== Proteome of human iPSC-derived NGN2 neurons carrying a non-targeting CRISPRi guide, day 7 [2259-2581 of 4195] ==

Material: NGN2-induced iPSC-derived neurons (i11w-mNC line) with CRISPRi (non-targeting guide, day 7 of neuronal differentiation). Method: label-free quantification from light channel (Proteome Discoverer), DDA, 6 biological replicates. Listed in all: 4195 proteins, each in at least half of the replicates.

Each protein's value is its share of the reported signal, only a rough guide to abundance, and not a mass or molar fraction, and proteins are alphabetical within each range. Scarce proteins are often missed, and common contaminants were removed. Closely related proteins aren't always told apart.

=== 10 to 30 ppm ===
- AASS (Alpha-aminoadipic semialdehyde synthase, mitochondrial)
- ABCB7 (Iron-sulfur clusters transporter ABCB7, mitochondrial)
- ABCF2 (ATP-binding cassette sub-family F member 2)
- ABHD12 (Lysophosphatidylserine lipase ABHD12)
- ABI2 (Abl interactor 2)
- ACAA1 (3-ketoacyl-CoA thiolase, peroxisomal)
- ACAP3 (Arf-GAP with coiled-coil, ANK repeat and PH domain-containing protein 3)
- ADARB1 (Double-stranded RNA-specific editase 1)
- ADGRG1 (Adhesion G-protein coupled receptor G1)
- ADGRL3 (Adhesion G protein-coupled receptor L3)
- AHDC1 (Transcription factor Gibbin)
- AKT3 (RAC-gamma serine/threonine-protein kinase)
- AMER2 (APC membrane recruitment protein 2)
- ANK3 (Ankyrin-3)
- APOO (MICOS complex subunit MIC26)
- AQR (RNA helicase aquarius)
- ARG2 (Arginase-2, mitochondrial)
- ARIH1 (E3 ubiquitin-protein ligase ARIH1)
- ARPP19 (cAMP-regulated phosphoprotein 19)
- ARSB (Arylsulfatase B)
- ARVCF (Splicing regulator ARVCF)
- ASH2L (Set1/Ash2 histone methyltransferase complex subunit ASH2)
- ASIC4 (Acid-sensing ion channel 4)
- ASL (Argininosuccinate lyase)
- ATG4B (Cysteine protease ATG4B)
- ATM (Serine-protein kinase ATM)
- ATP2B3 (Plasma membrane calcium-transporting ATPase 3)
- ATP2C1 (Calcium-transporting ATPase type 2C member 1)
- ATP6AP1 (V-type proton ATPase subunit S1)
- BCKDHA (2-oxoisovalerate dehydrogenase subunit alpha, mitochondrial)
- BCL7A (B-cell CLL/lymphoma 7 protein family member A)
- BICD1 (Protein bicaudal D homolog 1)
- BIN1 (Myc box-dependent-interacting protein 1)
- BLTP3B (Bridge-like lipid transfer protein family member 3B)
- BOP1 (Ribosome biogenesis protein BOP1)
- BPHL (Serine hydrolase BPHL)
- BRSK2 (Serine/threonine-protein kinase BRSK2)
- CADM4 (Cell adhesion molecule 4)
- CALD1 (Caldesmon)
- CAMK2D (Calcium/calmodulin-dependent protein kinase type II subunit delta)
- CARHSP1 (Calcium-regulated heat-stable protein 1)
- CD63 (CD63 antigen)
- CDC16 (Cell division cycle protein 16 homolog)
- CDC23 (Cell division cycle protein 23 homolog)
- CDK5RAP3 (CDK5 regulatory subunit-associated protein 3)
- CDKN2AIP (CDKN2A-interacting protein)
- CEBPZ (CCAAT/enhancer-binding protein zeta)
- CECR2 (Chromatin remodeling regulator CECR2)
- CELF2 (CUGBP Elav-like family member 2)
- CELF3 (CUGBP Elav-like family member 3)
- CFAP20 (Cilia- and flagella-associated protein 20)
- CHMP3 (Charged multivesicular body protein 3)
- CHMP5 (Charged multivesicular body protein 5)
- CLPTM1 (Putative lipid scramblase CLPTM1)
- CLPX (ATP-dependent clpX-like chaperone, mitochondrial)
- CNN2 (Calponin-2)
- COLGALT1 (Procollagen galactosyltransferase 1)
- COPS8 (COP9 signalosome complex subunit 8)
- COQ8A (Atypical kinase COQ8A, mitochondrial)
- CPD (Carboxypeptidase D)
- CPSF4 (Cleavage and polyadenylation specificity factor subunit 4)
- CSTF1 (Cleavage stimulation factor subunit 1)
- CYB5A (Cytochrome b5)
- DAAM1 (Disheveled-associated activator of morphogenesis 1)
- DBI (Acyl-CoA-binding protein)
- DBR1 (Lariat debranching enzyme)
- DCAKD (Dephospho-CoA kinase domain-containing protein)
- DCUN1D5 (DCN1-like protein 5)
- DDI2 (Protein DDI1 homolog 2)
- DIAPH1 (Protein diaphanous homolog 1)
- DLG4 (Disks large homolog 4)
- DNMT3A (DNA (cytosine-5)-methyltransferase 3A)
- DNTTIP2 (Deoxynucleotidyltransferase terminal-interacting protein 2)
- DYNC2I1 (Cytoplasmic dynein 2 intermediate chain 1)
- ECI2 (Enoyl-CoA delta isomerase 2)
- EIF2AK2 (Interferon-induced, double-stranded RNA-activated protein kinase)
- ELAVL4 (ELAV-like protein 4)
- EMC2 (ER membrane protein complex subunit 2)
- EPB41L2 (Band 4.1-like protein 2)
- ERCC4 (DNA repair endonuclease XPF)
- ESYT2 (Extended synaptotagmin-2)
- EXOC1 (Exocyst complex component 1)
- EXOSC2 (Exosome complex component RRP4)
- EXOSC4 (Exosome complex component RRP41)
- EXOSC7 (Exosome complex component RRP42)
- FAM114A2 (Protein FAM114A2)
- FAM162A (Protein FAM162A)
- FAM171A2 (Protein FAM171A2)
- FLAD1 (FAD synthase)
- FN3K (Fructosamine-3-kinase)
- FNTA (Protein farnesyltransferase/geranylgeranyltransferase type-1 subunit alpha)
- FRG1 (Protein FRG1)
- FTH1 (Ferritin heavy chain)
- FTSJ3 (pre-rRNA 2'-O-ribose RNA methyltransferase FTSJ3)
- GABBR1 (Gamma-aminobutyric acid type B receptor subunit 1)
- GALC (Galactocerebrosidase)
- GET4 (Golgi to ER traffic protein 4 homolog)
- GHITM (Growth hormone-inducible transmembrane protein)
- GLUL (Glutamine synthetase)
- GNG3 (Guanine nucleotide-binding protein G(I)/G(S)/G(O) subunit gamma-3)
- GOLGB1 (Golgin subfamily B member 1)
- GPC1 (Glypican-1)
- GPT2 (Alanine aminotransferase 2)
- GRK5 (G protein-coupled receptor kinase 5)
- GRSF1 (G-rich sequence factor 1)
- GTF2B (Transcription initiation factor IIB)
- GTF3C3 (General transcription factor 3C polypeptide 3)
- GTF3C5 (General transcription factor 3C polypeptide 5)
- GUK1 (Guanylate kinase)
- H1-3 (Histone H1.3)
- HARS2 (Histidine--tRNA ligase, mitochondrial)
- HBS1L (HBS1-like protein)
- HDHD2 (Haloacid dehalogenase-like hydrolase domain-containing protein 2)
- HEXIM1 (Protein HEXIM1)
- HMGCL (Hydroxymethylglutaryl-CoA lyase, mitochondrial)
- HOMER3 (Homer protein homolog 3)
- HSD17B7 (3-keto-steroid reductase/17-beta-hydroxysteroid dehydrogenase 7)
- HTT (Huntingtin)
- IER3IP1 (Immediate early response 3-interacting protein 1)
- IFT27 (Intraflagellar transport protein 27 homolog)
- IRF2BP2 (Interferon regulatory factor 2-binding protein 2)
- ISYNA1 (Inositol-3-phosphate synthase 1)
- KAT8 (Histone acetyltransferase KAT8)
- KATNAL2 (Katanin p60 ATPase-containing subunit A-like 2)
- KDM5C (Lysine-specific demethylase 5C)
- KIF3B (Kinesin-like protein KIF3B)
- KIFBP (KIF-binding protein)
- KYAT3 (Kynurenine--oxoglutarate transaminase 3)
- LAMB1 (Laminin subunit beta-1)
- LAMTOR1 (Ragulator complex protein LAMTOR1)
- LARP7 (La-related protein 7)
- LARS2 (Leucine--tRNA ligase, mitochondrial)
- LINGO1 (Leucine-rich repeat and immunoglobulin-like domain-containing nogo receptor-interacting protein 1)
- LSM12 (Protein LSM12)
- LYRM7 (Complex III assembly factor LYRM7)
- MAP4K5 (Mitogen-activated protein kinase kinase kinase kinase 5)
- MAPK1 (Mitogen-activated protein kinase 1)
- MARK2 (Serine/threonine-protein kinase MARK2)
- MARK3 (MAP/microtubule affinity-regulating kinase 3)
- MAZ (Myc-associated zinc finger protein)
- MB21D2 (Nucleotidyltransferase MB21D2)
- MBD3 (Methyl-CpG-binding domain protein 3)
- MCM2 (DNA replication licensing factor MCM2)
- MCM5 (DNA replication licensing factor MCM5)
- MEN1 (Menin)
- MEX3A (RNA-binding protein MEX3A)
- MFAP1 (Microfibrillar-associated protein 1)
- MIA3 (Transport and Golgi organization protein 1 homolog)
- MOB1B (MOB kinase activator 1B)
- MOB4 (MOB-like protein phocein)
- MORC2 (ATPase MORC2)
- MPDU1 (Mannose-P-dolichol utilization defect 1 protein)
- MPI (Mannose-6-phosphate isomerase)
- MRPL24 (Large ribosomal subunit protein uL24m)
- MRPL37 (Large ribosomal subunit protein mL37)
- MRPL38 (Large ribosomal subunit protein mL38)
- MRPL4 (Large ribosomal subunit protein uL4m)
- MRPL46 (Large ribosomal subunit protein mL46)
- MRPL48 (Large ribosomal subunit protein mL48)
- MRPL58 (Large ribosomal subunit protein mL62)
- MRPS11 (Small ribosomal subunit protein uS11m)
- MRPS22 (Small ribosomal subunit protein mS22)
- MRPS25 (Small ribosomal subunit protein mS25)
- MRPS30 (Large ribosomal subunit protein mL65)
- MRPS35 (Small ribosomal subunit protein mS35)
- MRPS5 (Small ribosomal subunit protein uS5m)
- MRPS7 (Small ribosomal subunit protein uS7m)
- MT-CO3 (Cytochrome c oxidase subunit 3)
- MTMR1 (Phosphatidylinositol-3-phosphate phosphatase MTMR1)
- NAPG (Gamma-soluble NSF attachment protein)
- NCS1 (Neuronal calcium sensor 1)
- NDUFA5 (NADH dehydrogenase [ubiquinone] 1 alpha subcomplex subunit 5)
- NDUFA7 (NADH dehydrogenase [ubiquinone] 1 alpha subcomplex subunit 7)
- NDUFB7 (NADH dehydrogenase [ubiquinone] 1 beta subcomplex subunit 7)
- NDUFC2 (NADH dehydrogenase [ubiquinone] 1 subunit C2)
- NDUFS6 (NADH dehydrogenase [ubiquinone] iron-sulfur protein 6, mitochondrial)
- NECAP1 (Adaptin ear-binding coat-associated protein 1)
- NHLRC2 (NHL repeat-containing protein 2)
- NIPSNAP2 (Protein NipSnap homolog 2)
- NMD3 (60S ribosomal export protein NMD3)
- NOC4L (Nucleolar complex protein 4 homolog)
- NOLC1 (Nucleolar and coiled-body phosphoprotein 1)
- NPC2 (NPC intracellular cholesterol transporter 2)
- NPM3 (Nucleoplasmin-3)
- NUBP1 (Cytosolic Fe-S cluster assembly factor NUBP1)
- NUBP2 (Cytosolic Fe-S cluster assembly factor NUBP2)
- NUDCD2 (NudC domain-containing protein 2)
- NUDT11 (Diphosphoinositol polyphosphate phosphohydrolase 3-beta)
- NUP188 (Nucleoporin NUP188)
- NUP35 (Nucleoporin NUP35)
- NUP50 (Nuclear pore complex protein Nup50)
- NUP54 (Nucleoporin p54)
- NUP88 (Nuclear pore complex protein Nup88)
- OCIAD1 (OCIA domain-containing protein 1)
- OCRL (Inositol polyphosphate 5-phosphatase OCRL)
- OTULIN (Ubiquitin thioesterase otulin)
- PABPC3 (Polyadenylate-binding protein 3)
- PAK1IP1 (p21-activated protein kinase-interacting protein 1)
- PAPOLA (Poly(A) polymerase alpha)
- PBDC1 (Protein PBDC1)
- PCDHB2 (Protocadherin beta-2)
- PCDHGA10 (Protocadherin gamma-A10)
- PCDHGB6 (Protocadherin gamma-B6)
- PCNA (Proliferating cell nuclear antigen)
- PCYOX1L (Prenylcysteine oxidase 1-like)
- PDCD5 (Programmed cell death protein 5)
- PDE2A (cGMP-dependent 3',5'-cyclic phosphodiesterase)
- PDIA5 (Protein disulfide-isomerase A5)
- PDS5A (Sister chromatid cohesion protein PDS5 homolog A)
- PFDN1 (Prefoldin subunit 1)
- PFDN2 (Prefoldin subunit 2)
- PGAM5 (Serine/threonine-protein phosphatase PGAM5, mitochondrial)
- PGAP1 (GPI inositol-deacylase)
- PGRMC2 (Membrane-associated progesterone receptor component 2)
- PI4KA (Phosphatidylinositol 4-kinase alpha)
- PIGT (GPI-anchor transamidase component PIGT)
- PIN4 (Peptidyl-prolyl cis-trans isomerase NIMA-interacting 4)
- PIP4K2A (Phosphatidylinositol 5-phosphate 4-kinase type-2 alpha)
- PIP5K1C (Phosphatidylinositol 4-phosphate 5-kinase type-1 gamma)
- PLXNA1 (Plexin-A1)
- POLB (DNA polymerase beta)
- POLR1C (DNA-directed RNA polymerases I and III subunit RPAC1)
- POMK (Protein O-mannose kinase)
- POU4F1 (POU domain, class 4, transcription factor 1)
- PPHLN1 (Periphilin-1)
- PPIE (Peptidyl-prolyl cis-trans isomerase E)
- PPIH (Peptidyl-prolyl cis-trans isomerase H)
- PPM1E (Protein phosphatase 1E)
- PPP1R10 (Serine/threonine-protein phosphatase 1 regulatory subunit 10)
- PRKAG1 (5'-AMP-activated protein kinase subunit gamma-1)
- PRPF38B (Pre-mRNA-splicing factor 38B)
- PTGES2 (Prostaglandin E synthase 2)
- PTPRS (Receptor-type tyrosine-protein phosphatase S)
- QRICH1 (Transcriptional regulator QRICH1)
- RAB23 (Ras-related protein Rab-23)
- RABEP1 (Rab GTPase-binding effector protein 1)
- RANBP9 (Ran-binding protein 9)
- RAP1A (Ras-related protein Rap-1A)
- RBBP5 (Retinoblastoma-binding protein 5)
- RBM26 (RNA-binding protein 26)
- RBM28 (RNA-binding protein 28)
- RBM42 (RNA-binding protein 42)
- RELCH (RAB11-binding protein RELCH)
- REM2 (GTP-binding protein REM 2)
- RMDN3 (Regulator of microtubule dynamics protein 3)
- ROBO1 (Roundabout homolog 1)
- RPP30 (Ribonuclease P protein subunit p30)
- RPRD1A (Regulation of nuclear pre-mRNA domain-containing protein 1A)
- RRAS2 (Ras-related protein R-Ras2)
- RRM1 (Ribonucleoside-diphosphate reductase large subunit)
- RTF1 (RNA polymerase-associated protein RTF1 homolog)
- SARS2 (Serine--tRNA ligase, mitochondrial)
- SCAF4 (SR-related and CTD-associated factor 4)
- SCLY (Selenocysteine lyase)
- SDHC (Succinate dehydrogenase cytochrome b560 subunit, mitochondrial)
- SDR39U1 (Epimerase family protein SDR39U1)
- SEC23IP (SEC23-interacting protein)
- SEH1L (Nucleoporin SEH1)
- SEMA4C (Semaphorin-4C)
- SERINC1 (Serine incorporator 1)
- SETD3 (Actin-histidine N-methyltransferase)
- SEZ6L (Seizure 6-like protein)
- SIPA1L2 (Signal-induced proliferation-associated 1-like protein 2)
- SKIC2 (Superkiller complex protein 2)
- SKP1 (S-phase kinase-associated protein 1)
- SLC17A6 (Vesicular glutamate transporter 2)
- SLC1A2 (Excitatory amino acid transporter 2)
- SLC27A4 (Long-chain fatty acid transport protein 4)
- SLC30A9 (Proton-coupled zinc antiporter SLC30A9, mitochondrial)
- SLC39A6 (Zinc transporter ZIP6)
- SMAD4 (Mothers against decapentaplegic homolog 4)
- SMAP1 (Stromal membrane-associated protein 1)
- SMARCAD1 (SWI/SNF-related matrix-associated actin-dependent regulator of chromatin subfamily A containing DEAD/H box 1)
- SMPD4 (Sphingomyelin phosphodiesterase 4)
- SNF8 (Vacuolar-sorting protein SNF8)
- SORCS2 (VPS10 domain-containing receptor SorCS2)
- SPAST (Spastin)
- SPIN1 (Spindlin-1)
- SRI (Sorcin)
- STRN4 (Striatin-4)
- TAMM41 (Phosphatidate cytidylyltransferase, mitochondrial)
- TBC1D8B (TBC1 domain family member 8B)
- TBC1D9B (TBC1 domain family member 9B)
- TCF20 (Transcription factor 20)
- TFRC (Transferrin receptor protein 1)
- TGFBR1 (TGF-beta receptor type-1)
- THOP1 (Thimet oligopeptidase)
- THSD7B (Thrombospondin type-1 domain-containing protein 7B)
- TM7SF2 (Delta(14)-sterol reductase TM7SF2)
- TMCO1 (Calcium load-activated calcium channel)
- TMEM205 (Transmembrane protein 205)
- TMX3 (Protein disulfide-isomerase TMX3)
- TOLLIP (Toll-interacting protein)
- TRAPPC3 (Trafficking protein particle complex subunit 3)
- TRMT112 (Multifunctional methyltransferase subunit TRM112-like protein)
- TSC2 (Tuberin)
- TSG101 (Tumor susceptibility gene 101 protein)
- TTC5 (Tetratricopeptide repeat protein 5)
- TTYH3 (Protein tweety homolog 3)
- UBA52 (Ubiquitin-ribosomal protein eL40 fusion protein)
- UBE2V1 (Ubiquitin-conjugating enzyme E2 variant 1)
- UBE4B (Ubiquitin conjugation factor E4 B)
- UBL5 (Ubiquitin-like protein 5)
- UBXN7 (UBX domain-containing protein 7)
- UFC1 (Ubiquitin-fold modifier-conjugating enzyme 1)
- UQCRB (Cytochrome b-c1 complex subunit 7)
- VAMP2 (Vesicle-associated membrane protein 2)
- VASP (Vasodilator-stimulated phosphoprotein)
- VAV3 (Guanine nucleotide exchange factor VAV3)
- VBP1 (Prefoldin subunit 3)
- VPS11 (Vacuolar protein sorting-associated protein 11 homolog)
- VPS33A (Vacuolar protein sorting-associated protein 33A)
- WASL (Actin nucleation-promoting factor WASL)
- WDR26 (WD repeat-containing protein 26)
- WDR41 (WD repeat-containing protein 41)
- WDR43 (WD repeat-containing protein 43)
- YARS2 (Tyrosine--tRNA ligase, mitochondrial)
- YY1 (Transcriptional repressor protein YY1)
- ZC3H4 (Zinc finger CCCH domain-containing protein 4)
- ZMAT2 (Zinc finger matrin-type protein 2)
- ZNF22 (Zinc finger protein 22)
- ZNF66 (Zinc finger protein 66)
- ZNF787 (Zinc finger protein 787)